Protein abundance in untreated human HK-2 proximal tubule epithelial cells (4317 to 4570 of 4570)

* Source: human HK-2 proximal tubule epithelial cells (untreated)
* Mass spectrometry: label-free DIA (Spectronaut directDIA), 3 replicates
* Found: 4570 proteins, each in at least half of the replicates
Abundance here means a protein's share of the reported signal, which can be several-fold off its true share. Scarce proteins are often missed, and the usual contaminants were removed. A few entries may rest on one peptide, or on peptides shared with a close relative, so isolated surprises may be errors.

| rank | gene | protein name | share (ppm) | seen in |
| --- | --- | --- | --- | --- |
| 4317 | MRM3 | rRNA methyltransferase 3, mitochondrial | 9.5 | 3/3 |
| 4318 | RND3 | Rho-related GTP-binding protein RhoE | 9.5 | 3/3 |
| 4319 | DHX29 | ATP-dependent RNA helicase DHX29 | 9.5 | 3/3 |
| 4320 | EARS2 | Nondiscriminating glutamyl-tRNA synthetase EARS2, mitochondrial | 9.4 | 3/3 |
| 4321 | SERPINB5 | Serpin B5 | 9.4 | 3/3 |
| 4322 | WDR47 | WD repeat-containing protein 47 | 9.3 | 3/3 |
| 4323 | UCK1 | Uridine-cytidine kinase 1 | 9.3 | 2/3 |
| 4324 | EPC1 | Enhancer of polycomb homolog 1 | 9.3 | 3/3 |
| 4325 | CDK7/DCLK3 | Cyclin-dependent kinase 7 | 9.3 | 3/3 |
| 4326 | MACROD1 | ADP-ribose glycohydrolase MACROD1 | 9.3 | 3/3 |
| 4327 | ELAC2 | Zinc phosphodiesterase ELAC protein 2 | 9.3 | 3/3 |
| 4328 | PAK1 | Serine/threonine-protein kinase PAK 1 | 9.2 | 3/3 |
| 4329 | ACOT8 | Acyl-coenzyme A thioesterase 8 | 9.2 | 2/3 |
| 4330 | ATRNL1 | Attractin-like protein 1 | 9.2 | 2/3 |
| 4331 | SPINDOC | Spindlin interactor and repressor of chromatin-binding protein | 9.2 | 2/3 |
| 4332 | CCDC126 | Coiled-coil domain-containing protein 126 | 9.2 | 3/3 |
| 4333 | TOE1 | Target of EGR1 protein 1 | 9.2 | 3/3 |
| 4334 | ANKRD11 | Ankyrin repeat domain-containing protein 11 | 9.1 | 3/3 |
| 4335 | SHCBP1 | SHC SH2 domain-binding protein 1 | 9.1 | 3/3 |
| 4336 | KXD1 | KxDL motif-containing protein 1 | 9.1 | 2/3 |
| 4337 | CACNB3 | Voltage-dependent L-type calcium channel subunit beta-3 | 9.1 | 3/3 |
| 4338 | PLEKHF2 | Pleckstrin homology domain-containing family F member 2 | 9.1 | 3/3 |
| 4339 | AFAP1L2 | Actin filament-associated protein 1-like 2 | 9 | 2/3 |
| 4340 | SLC31A1 | High affinity copper uptake protein 1 | 9 | 2/3 |
| 4341 | SUPT20H | Transcription factor SPT20 homolog | 9 | 3/3 |
| 4342 | NUDT8 | Mitochondrial coenzyme A diphosphatase NUDT8 | 9 | 2/3 |
| 4343 | TACC2 | Transforming acidic coiled-coil-containing protein 2 | 9 | 3/3 |
| 4344 | KLK8 | Kallikrein-8 | 9 | 2/3 |
| 4345 | KBTBD2 | Kelch repeat and BTB domain-containing protein 2 | 9 | 3/3 |
| 4346 | CENPV | Centromere protein V | 8.9 | 2/3 |
| 4347 | ANKIB1 | Ankyrin repeat and IBR domain-containing protein 1 | 8.9 | 2/3 |
| 4348 | MED12 | Mediator of RNA polymerase II transcription subunit 12 | 8.9 | 3/3 |
| 4349 | ATP11A | Phospholipid-transporting ATPase IH | 8.9 | 3/3 |
| 4350 | TRAPPC10 | Trafficking protein particle complex subunit 10 | 8.9 | 3/3 |
| 4351 | SCAF1 | Splicing factor, arginine/serine-rich 19 | 8.8 | 3/3 |
| 4352 | RANBP6 | Ran-binding protein 6 | 8.8 | 2/3 |
| 4353 | STK25 | Serine/threonine-protein kinase 25 | 8.8 | 3/3 |
| 4354 | AHDC1 | Transcription factor Gibbin | 8.8 | 2/3 |
| 4355 | PNISR | Arginine/serine-rich protein PNISR | 8.7 | 3/3 |
| 4356 | REEP5 | Receptor expression-enhancing protein 5 | 8.7 | 2/3 |
| 4357 | CDC123 | Translation initiation factor eIF2 assembly protein | 8.7 | 3/3 |
| 4358 | WDR7 | WD repeat-containing protein 7 | 8.7 | 3/3 |
| 4359 | FBXO38 | F-box only protein 38 | 8.7 | 3/3 |
| 4360 | HIRA | Protein HIRA | 8.7 | 3/3 |
| 4361 | CNEP1R1 | Nuclear envelope phosphatase-regulatory subunit 1 | 8.7 | 2/3 |
| 4362 | RNPC3 | RNA-binding region-containing protein 3 | 8.6 | 2/3 |
| 4363 | SMARCA1 | SWI/SNF-related matrix-associated actin-dependent regulator of chromatin subfamily A member 1 | 8.5 | 3/3 |
| 4364 | ESRRA | Steroid hormone receptor ERR1 | 8.4 | 3/3 |
| 4365 | CSTB | Cystatin-B | 8.4 | 3/3 |
| 4366 | FGD4 | FYVE, RhoGEF and PH domain-containing protein 4 | 8.4 | 3/3 |
| 4367 | OCIAD2 | OCIA domain-containing protein 2 | 8.3 | 2/3 |
| 4368 | HDAC8 | Histone deacetylase 8 | 8.3 | 3/3 |
| 4369 | LSR | Lipolysis-stimulated lipoprotein receptor | 8.3 | 3/3 |
| 4370 | ODR4 | Protein odr-4 homolog | 8.3 | 3/3 |
| 4371 | CSNK1G2/CSNK1G1/CSNK1G3 | Casein kinase I isoform gamma-2 | 8.2 | 2/3 |
| 4372 | C1GALT1 | Glycoprotein-N-acetylgalactosamine 3-beta-galactosyltransferase 1 | 8.2 | 3/3 |
| 4373 | MAN2B1 | Lysosomal alpha-mannosidase | 8.2 | 2/3 |
| 4374 | INTS14 | Integrator complex subunit 14 | 8.2 | 3/3 |
| 4375 | CCNT1 | Cyclin-T1 | 8.2 | 2/3 |
| 4376 | WDR11 | WD repeat-containing protein 11 | 8.2 | 2/3 |
| 4377 | TNS3 | Tensin-3 | 8.1 | 3/3 |
| 4378 | CDK17/CDK18 | Cyclin-dependent kinase 17 | 8.1 | 2/3 |
| 4379 | WBP4 | WW domain-binding protein 4 | 8.1 | 2/3 |
| 4380 | TSC22D3 | TSC22 domain family protein 3 | 8.1 | 3/3 |
| 4381 | NFIX | Nuclear factor 1 X-type | 8 | 2/3 |
| 4382 | TACC3 | Transforming acidic coiled-coil-containing protein 3 | 8 | 3/3 |
| 4383 | GDPD3 | Lysophospholipase D GDPD3 | 8 | 3/3 |
| 4384 | MKI67 | Proliferation marker protein Ki-67 | 7.9 | 3/3 |
| 4385 | DNAJC17 | DnaJ homolog subfamily C member 17 | 7.9 | 3/3 |
| 4386 | SPG7 | Mitochondrial inner membrane m-AAA protease component paraplegin | 7.9 | 3/3 |
| 4387 | CAMK1 | Calcium/calmodulin-dependent protein kinase type 1 | 7.8 | 2/3 |
| 4388 | TOR1B | Torsin-1B | 7.6 | 3/3 |
| 4389 | AFF4 | AF4/FMR2 family member 4 | 7.6 | 2/3 |
| 4390 | SMPDL3B | Acid sphingomyelinase-like phosphodiesterase 3b | 7.6 | 3/3 |
| 4391 | C6orf47 | Uncharacterized protein C6orf47 | 7.6 | 2/3 |
| 4392 | UTP11 | Probable U3 small nucleolar RNA-associated protein 11 | 7.5 | 3/3 |
| 4393 | LONP2 | Lon protease homolog 2, peroxisomal | 7.5 | 2/3 |
| 4394 | NPR3 | Atrial natriuretic peptide receptor 3 | 7.5 | 3/3 |
| 4395 | RPS6KA5 | Ribosomal protein S6 kinase alpha-5 | 7.5 | 3/3 |
| 4396 | PXDN | Peroxidasin homolog | 7.4 | 2/3 |
| 4397 | ANAPC15 | Anaphase-promoting complex subunit 15 | 7.4 | 2/3 |
| 4398 | PRR14 | Proline-rich protein 14 | 7.4 | 3/3 |
| 4399 | ACTR5 | Actin-related protein 5 | 7.3 | 3/3 |
| 4400 | GSTT2/GSTT2B/GSTT1 | Glutathione S-transferase theta-2 | 7.3 | 2/3 |
| 4401 | ISG20L2 | Interferon-stimulated 20 kDa exonuclease-like 2 | 7.2 | 2/3 |
| 4402 | JUN | Transcription factor Jun | 7.2 | 3/3 |
| 4403 | CNNM4 | Metal transporter CNNM4 | 7.2 | 3/3 |
| 4404 | SERF2 | Small EDRK-rich factor 2 | 7.1 | 2/3 |
| 4405 | MACO1 | Macoilin | 7.1 | 2/3 |
| 4406 | PTPN21 | Tyrosine-protein phosphatase non-receptor type 21 | 7.1 | 3/3 |
| 4407 | DLGAP4 | Disks large-associated protein 4 | 7.1 | 3/3 |
| 4408 | ANKRD46 | Ankyrin repeat domain-containing protein 46 | 7 | 2/3 |
| 4409 | COPZ2 | Coatomer subunit zeta-2 | 7 | 3/3 |
| 4410 | DVL3 | Segment polarity protein dishevelled homolog DVL-3 | 7 | 3/3 |
| 4411 | ASCC2 | Activating signal cointegrator 1 complex subunit 2 | 6.9 | 3/3 |
| 4412 | RICTOR | Rapamycin-insensitive companion of mTOR | 6.9 | 3/3 |
| 4413 | SENP8 | Sentrin-specific protease 8 | 6.9 | 3/3 |
| 4414 | FAM241A | Uncharacterized protein FAM241A | 6.8 | 2/3 |
| 4415 | RPP38 | Ribonuclease P protein subunit p38 | 6.8 | 3/3 |
| 4416 | NUDT4 | Diphosphoinositol polyphosphate phosphohydrolase 2 | 6.8 | 2/3 |
| 4417 | ARMCX3 | Armadillo repeat-containing X-linked protein 3 | 6.8 | 3/3 |
| 4418 | NSUN4 | 5-cytosine rRNA methyltransferase NSUN4 | 6.7 | 2/3 |
| 4419 | ARL6IP5 | PRA1 family protein 3 | 6.7 | 3/3 |
| 4420 | TBC1D10A | TBC1 domain family member 10A | 6.6 | 3/3 |
| 4421 | PER1 | Period circadian protein homolog 1 | 6.6 | 2/3 |
| 4422 | OTULIN | Ubiquitin thioesterase otulin | 6.6 | 2/3 |
| 4423 | GPN1 | GPN-loop GTPase 1 | 6.5 | 2/3 |
| 4424 | VANGL1 | Vang-like protein 1 | 6.5 | 2/3 |
| 4425 | CHCHD4 | Mitochondrial intermembrane space import and assembly protein 40 | 6.5 | 2/3 |
| 4426 | ATP9A | Probable phospholipid-transporting ATPase IIA | 6.5 | 2/3 |
| 4427 | SWT1 | Transcriptional protein SWT1 | 6.4 | 3/3 |
| 4428 | CEBPZ | CCAAT/enhancer-binding protein zeta | 6.4 | 3/3 |
| 4429 | POGLUT2 | Protein O-glucosyltransferase 2 | 6.4 | 3/3 |
| 4430 | CHEK1 | Serine/threonine-protein kinase Chk1 | 6.4 | 3/3 |
| 4431 | PPIL2 | RING-type E3 ubiquitin-protein ligase PPIL2 | 6.3 | 3/3 |
| 4432 | LIX1L | LIX1-like protein | 6.3 | 3/3 |
| 4433 | NUDT19 | Acyl-coenzyme A diphosphatase NUDT19 | 6.3 | 2/3 |
| 4434 | DUSP12 | Dual specificity protein phosphatase 12 | 6.3 | 3/3 |
| 4435 | NCKIPSD | NCK-interacting protein with SH3 domain | 6.3 | 3/3 |
| 4436 | TRPS1 | Zinc finger transcription factor Trps1 | 6.3 | 3/3 |
| 4437 | FANCI | Fanconi anemia group I protein | 6.3 | 3/3 |
| 4438 | CDK13 | Cyclin-dependent kinase 13 | 6.1 | 3/3 |
| 4439 | TRPV4 | Transient receptor potential cation channel subfamily V member 4 | 6 | 3/3 |
| 4440 | BBS2 | BBSome complex member BBS2 | 6 | 3/3 |
| 4441 | VPS26C | Vacuolar protein sorting-associated protein 26C | 5.9 | 2/3 |
| 4442 | CTIF | CBP80/20-dependent translation initiation factor | 5.9 | 3/3 |
| 4443 | PI4K2B | Phosphatidylinositol 4-kinase type 2-beta | 5.8 | 3/3 |
| 4444 | GORAB | RAB6-interacting golgin | 5.8 | 2/3 |
| 4445 | CLIP2 | CAP-Gly domain-containing linker protein 2 | 5.8 | 3/3 |
| 4446 | ADISSP | Adipose-secreted signaling protein | 5.7 | 3/3 |
| 4447 | BORCS7 | BLOC-1-related complex subunit 7 | 5.7 | 3/3 |
| 4448 | MSMB | Beta-microseminoprotein | 5.7 | 3/3 |
| 4449 | PLA2G12A | Group XIIA secretory phospholipase A2 | 5.7 | 3/3 |
| 4450 | RPP14 | Ribonuclease P protein subunit p14 | 5.6 | 2/3 |
| 4451 | HM13 | Signal peptide peptidase | 5.6 | 2/3 |
| 4452 | UBR7 | Putative E3 ubiquitin-protein ligase UBR7 | 5.6 | 2/3 |
| 4453 | MAP1A | Microtubule-associated protein 1A | 5.6 | 2/3 |
| 4454 | GSG1 | Germ cell-specific gene 1 protein | 5.5 | 2/3 |
| 4455 | SCRN2 | Secernin-2 | 5.5 | 2/3 |
| 4456 | SRD5A3 | Polyprenal reductase | 5.4 | 3/3 |
| 4457 | EOLA1/EOLA2 | Protein EOLA1 | 5.4 | 2/3 |
| 4458 | AFG1L | AFG1-like ATPase | 5.4 | 3/3 |
| 4459 | LENG8 | Leukocyte receptor cluster member 8 | 5.4 | 2/3 |
| 4460 | SPRYD4 | SPRY domain-containing protein 4 | 5.4 | 2/3 |
| 4461 | SLC4A7 | Sodium bicarbonate cotransporter 3 | 5.4 | 3/3 |
| 4462 | CNTNAP4 | Contactin-associated protein-like 4 | 5.3 | 2/3 |
| 4463 | CNTROB | Centrobin | 5.3 | 3/3 |
| 4464 | R3HDM1 | R3H domain-containing protein 1 | 5.3 | 3/3 |
| 4465 | ZC3H7B | Zinc finger CCCH domain-containing protein 7B | 5.3 | 3/3 |
| 4466 | TIMM44 | Mitochondrial import inner membrane translocase subunit TIM44 | 5.3 | 2/3 |
| 4467 | CMSS1 | Protein CMSS1 | 5.2 | 2/3 |
| 4468 | VEZF1 | Vascular endothelial zinc finger 1 | 5.2 | 2/3 |
| 4469 | ZMYND8 | MYND-type zinc finger-containing chromatin reader ZMYND8 | 5.2 | 3/3 |
| 4470 | NDUFB3 | NADH dehydrogenase [ubiquinone] 1 beta subcomplex subunit 3 | 5.1 | 2/3 |
| 4471 | BRF1 | Transcription factor IIIB 90 kDa subunit | 5.1 | 2/3 |
| 4472 | DIAPH3 | Protein diaphanous homolog 3 | 5.1 | 2/3 |
| 4473 | SMARCAD1 | SWI/SNF-related matrix-associated actin-dependent regulator of chromatin subfamily A containing DEAD/H box 1 | 5.1 | 2/3 |
| 4474 | RECQL4 | ATP-dependent DNA helicase Q4 | 5.1 | 2/3 |
| 4475 | PHAX | Phosphorylated adapter RNA export protein | 5 | 3/3 |
| 4476 | NOP16 | Nucleolar protein 16 | 4.9 | 2/3 |
| 4477 | TPX2 | Targeting protein for Xklp2 | 4.9 | 3/3 |
| 4478 | ARFRP1 | ADP-ribosylation factor-related protein 1 | 4.8 | 3/3 |
| 4479 | KTI12 | Protein KTI12 homolog | 4.8 | 3/3 |
| 4480 | ACY3 | N-acyl-aromatic-L-amino acid amidohydrolase (carboxylate-forming) | 4.7 | 2/3 |
| 4481 | PDRG1 | p53 and DNA damage-regulated protein 1 | 4.7 | 2/3 |
| 4482 | CAMK1D | Calcium/calmodulin-dependent protein kinase type 1D | 4.7 | 3/3 |
| 4483 | PDE4DIP | Myomegalin | 4.6 | 3/3 |
| 4484 | MED27 | Mediator of RNA polymerase II transcription subunit 27 | 4.6 | 2/3 |
| 4485 | CLOCK | Circadian locomoter output cycles protein kaput | 4.6 | 3/3 |
| 4486 | MUC7 | Mucin-7 | 4.6 | 3/3 |
| 4487 | COG8 | Conserved oligomeric Golgi complex subunit 8 | 4.4 | 2/3 |
| 4488 | GATB | Glutamyl-tRNA(Gln) amidotransferase subunit B, mitochondrial | 4.4 | 2/3 |
| 4489 | SOS1 | Son of sevenless homolog 1 | 4.4 | 2/3 |
| 4490 | MIA3 | Transport and Golgi organization protein 1 homolog | 4.3 | 3/3 |
| 4491 | COMTD1 | Catechol O-methyltransferase domain-containing protein 1 | 4.2 | 3/3 |
| 4492 | RNF126 | E3 ubiquitin-protein ligase RNF126 | 4.2 | 3/3 |
| 4493 | ZNF644 | Zinc finger protein 644 | 4.2 | 3/3 |
| 4494 | IFI35 | Interferon-induced 35 kDa protein | 4.2 | 3/3 |
| 4495 | ROGDI | Protein rogdi homolog | 4.2 | 2/3 |
| 4496 | P2RY11 | P2Y purinoceptor 11 | 4.1 | 2/3 |
| 4497 | TAF1B | TATA box-binding protein-associated factor RNA polymerase I subunit B | 4.1 | 3/3 |
| 4498 | ARHGAP10 | Rho GTPase-activating protein 10 | 4.1 | 2/3 |
| 4499 | DHRS2 | Dehydrogenase/reductase SDR family member 2, mitochondrial | 4.1 | 2/3 |
| 4500 | FLAD1 | FAD synthase | 4.1 | 3/3 |
| 4501 | PSMG2 | Proteasome assembly chaperone 2 | 4.1 | 3/3 |
| 4502 | KDM3A | Lysine-specific demethylase 3A | 4 | 2/3 |
| 4503 | PTPRK | Receptor-type tyrosine-protein phosphatase kappa | 4 | 3/3 |
| 4504 | STON2 | Stonin-2 | 3.9 | 2/3 |
| 4505 | GNPAT | Dihydroxyacetone phosphate acyltransferase | 3.9 | 3/3 |
| 4506 | SLC7A7 | Y+L amino acid transporter 1 | 3.9 | 3/3 |
| 4507 | FN3KRP | Ketosamine-3-kinase | 3.9 | 3/3 |
| 4508 | IFT74 | Intraflagellar transport protein 74 homolog | 3.8 | 2/3 |
| 4509 | AMY2A/AMY1B/AMY1C/… | Pancreatic alpha-amylase | 3.8 | 3/3 |
| 4510 | ME3 | NADP-dependent malic enzyme, mitochondrial | 3.8 | 3/3 |
| 4511 | SRR | Serine racemase | 3.7 | 3/3 |
| 4512 | H1-1 | Histone H1.1 | 3.7 | 2/3 |
| 4513 | WDR36 | WD repeat-containing protein 36 | 3.6 | 3/3 |
| 4514 | NDRG2 | Protein NDRG2 | 3.6 | 3/3 |
| 4515 | SNX24 | Sorting nexin-24 | 3.5 | 2/3 |
| 4516 | QSER1 | Glutamine and serine-rich protein 1 | 3.4 | 3/3 |
| 4517 | SULT1C2 | Sulfotransferase 1C2 | 3.4 | 3/3 |
| 4518 | TADA2A | Transcriptional adapter 2-alpha | 3.3 | 3/3 |
| 4519 | JAKMIP3 | Janus kinase and microtubule-interacting protein 3 | 3.3 | 2/3 |
| 4520 | NUPR1 | Nuclear protein 1 | 3.3 | 2/3 |
| 4521 | RGP1 | RAB6A-GEF complex partner protein 2 | 3.2 | 3/3 |
| 4522 | GLT8D1 | Glycosyltransferase 8 domain-containing protein 1 | 3.2 | 2/3 |
| 4523 | NALF2 | NALCN channel auxiliary factor 2 | 3.2 | 3/3 |
| 4524 | ZNF462 | Zinc finger protein 462 | 3.1 | 2/3 |
| 4525 | JMY | Junction-mediating and -regulatory protein | 3.1 | 2/3 |
| 4526 | PNKD | Probable thioesterase PNKD | 3.1 | 3/3 |
| 4527 | TNPO2 | Transportin-2 | 3 | 3/3 |
| 4528 | PEX1 | Peroxisomal ATPase PEX1 | 3 | 2/3 |
| 4529 | TFDP1 | Transcription factor Dp-1 | 2.9 | 2/3 |
| 4530 | ZNF840P | Zinc finger protein 840 | 2.9 | 3/3 |
| 4531 | ARL14EP | ARL14 effector protein | 2.9 | 2/3 |
| 4532 | PDZD11 | PDZ domain-containing protein 11 | 2.9 | 2/3 |
| 4533 | ZNF579 | Zinc finger protein 579 | 2.9 | 2/3 |
| 4534 | INTS4 | Integrator complex subunit 4 | 2.9 | 2/3 |
| 4535 | ANTXR1 | Anthrax toxin receptor 1 | 2.9 | 3/3 |
| 4536 | CARD18 | Caspase recruitment domain-containing protein 18 | 2.8 | 3/3 |
| 4537 | RNPEPL1 | Aminopeptidase RNPEPL1 | 2.8 | 3/3 |
| 4538 | WLS | Protein wntless homolog | 2.6 | 2/3 |
| 4539 | ZBTB12 | Zinc finger and BTB domain-containing protein 12 | 2.5 | 2/3 |
| 4540 | AHCTF1 | Protein ELYS | 2.5 | 3/3 |
| 4541 | ZNF717 | Zinc finger protein 717 | 2.3 | 3/3 |
| 4542 | CDKN2A/CDKN2B | Cyclin-dependent kinase inhibitor 2A | 2.3 | 3/3 |
| 4543 | NDST2 | Bifunctional heparan sulfate N-deacetylase/N-sulfotransferase 2 | 2.3 | 3/3 |
| 4544 | MDP1 | Magnesium-dependent phosphatase 1 | 2.3 | 3/3 |
| 4545 | MYCBP2 | E3 ubiquitin-protein ligase MYCBP2 | 2.3 | 3/3 |
| 4546 | CDAN1 | Codanin-1 | 2.3 | 2/3 |
| 4547 | KIF21B | Kinesin-like protein KIF21B | 2.2 | 2/3 |
| 4548 | E2F4 | Transcription factor E2F4 | 2.2 | 3/3 |
| 4549 | MED30 | Mediator of RNA polymerase II transcription subunit 30 | 2.1 | 2/3 |
| 4550 | OR5M3 | Olfactory receptor 5M3 | 2 | 2/3 |
| 4551 | MAF1 | Repressor of RNA polymerase III transcription MAF1 homolog | 2 | 2/3 |
| 4552 | NIPAL1 | Magnesium transporter NIPA3 | 1.9 | 2/3 |
| 4553 | CRCT1 | Cysteine-rich C-terminal protein 1 | 1.9 | 2/3 |
| 4554 | ZNF687 | Zinc finger protein 687 | 1.7 | 3/3 |
| 4555 | ANKRD13D | Ankyrin repeat domain-containing protein 13D | 1.6 | 2/3 |
| 4556 | STK16 | Serine/threonine-protein kinase 16 | 1.5 | 2/3 |
| 4557 | KMT2B | Histone-lysine N-methyltransferase 2B | 1.4 | 3/3 |
| 4558 | VPS41 | Vacuolar protein sorting-associated protein 41 homolog | 1.3 | 2/3 |
| 4559 | TRAPPC6B | Trafficking protein particle complex subunit 6B | 1.2 | 2/3 |
| 4560 | CACNA1A | Voltage-dependent P/Q-type calcium channel subunit alpha-1A | 1.2 | 2/3 |
| 4561 | FGD3 | FYVE, RhoGEF and PH domain-containing protein 3 | 1.1 | 3/3 |
| 4562 | MYL4 | Myosin light chain 4 | 0.99 | 3/3 |
| 4563 | E2F7 | Transcription factor E2F7 | 0.85 | 3/3 |
| 4564 | GXYLT1 | Glucoside xylosyltransferase 1 | 0.78 | 2/3 |
| 4565 | CDK12 | Cyclin-dependent kinase 12 | 0.64 | 2/3 |
| 4566 | E2F3 | Transcription factor E2F3 | 0.63 | 3/3 |
| 4567 | RPA2 | Replication protein A 32 kDa subunit | 0.59 | 2/3 |
| 4568 | CCDC85B | Coiled-coil domain-containing protein 85B | 0.56 | 2/3 |
| 4569 | CCNL1 | Cyclin-L1 | 0.51 | 2/3 |
| 4570 | BANP | Protein BANP | 0.46 | 2/3 |